**Aedes aegypti ribose-5-phosphate isomerase (5575082)**

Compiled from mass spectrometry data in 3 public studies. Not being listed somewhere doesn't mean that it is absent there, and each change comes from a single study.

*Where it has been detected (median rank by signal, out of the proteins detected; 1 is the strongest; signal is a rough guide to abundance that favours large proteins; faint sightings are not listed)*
- embryo (Aedes aegypti with Wolbachia pipientis) | #340 of 1000 (1 study)
- midgut | #1200 of 2900 (1 study)
- Aag-2 cells | #990 of 1400 (1 study)

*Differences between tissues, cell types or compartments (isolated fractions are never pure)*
- Aedes aegypti; early embryo vs testis: quantified only in embryo (n=3)